## ZNF768 (zinc finger protein 768), Sus scrofa

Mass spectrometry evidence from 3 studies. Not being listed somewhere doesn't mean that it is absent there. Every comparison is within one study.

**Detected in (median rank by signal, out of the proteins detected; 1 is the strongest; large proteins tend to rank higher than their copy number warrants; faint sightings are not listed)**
- granulosa cells [no. 1500 of 4300 (1 study)]
- pancreas [no. 3200 of 6900 (1 study)]
- longissimus dorsi muscle [no. 2900 of 5100 (1 study)]

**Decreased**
- longissimus dorsi muscle of small-body Lijiang pigs; 6 months vs 0 months old, small-body Lijiang pigs: quantified only in small 0 mo (n=3)